Fcgbpl1 (Mucin-2) in Mus musculus [E9PVG8]

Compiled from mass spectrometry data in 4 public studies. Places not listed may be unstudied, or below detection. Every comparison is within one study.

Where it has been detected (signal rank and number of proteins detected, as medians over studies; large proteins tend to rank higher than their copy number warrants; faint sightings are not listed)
blood plasma [rank 460 of 850 (1 study)]
kidney tubules [rank 3800 of 6600 (1 study)]

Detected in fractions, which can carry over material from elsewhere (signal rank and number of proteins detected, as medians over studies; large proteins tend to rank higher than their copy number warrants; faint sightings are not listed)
prostate dorsolateral lobe, extracellular matrix [rank 12 of 1200 (1 study)]

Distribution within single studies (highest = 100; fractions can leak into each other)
skeletal muscle 100, bone marrow 26